C4B63_19g141 – Electron transfer flavoprotein subunit beta in Trypanosoma cruzi

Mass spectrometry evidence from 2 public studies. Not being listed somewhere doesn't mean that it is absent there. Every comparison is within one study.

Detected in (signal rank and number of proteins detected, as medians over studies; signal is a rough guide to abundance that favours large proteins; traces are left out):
  cultured cells (Trypanosoma cruzi with Rattus norvegicus)	rank 280 of 3100 (1 study)
  cultured cells	rank 700 of 3200 (1 study)
  trypomastigotes	rank 750 of 2300 (1 study)

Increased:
  metacyclic trypomastigotes vs epimastigotes, in Trypanosoma cruzi Sylvio X10 metacyclic trypomastigotes purified from culture vs Trypanosoma cruzi Sylvio X10 epimastigotes from axenic culture: 2.5× (n=4)
  amastigotes vs epimastigotes, in Trypanosoma cruzi Sylvio X10 amastigotes purified from infected H9-C2 cardiomyocyte cultures vs Trypanosoma cruzi Sylvio X10 epimastigotes from axenic culture: 2.5× (n=4)
  cell-derived trypomastigotes vs epimastigotes, in Trypanosoma cruzi Sylvio X10 cell culture-derived trypomastigotes from infected H9-C2 cardiomyocyte cultures vs Trypanosoma cruzi Sylvio X10 epimastigotes from axenic culture: 1.4× (n=4)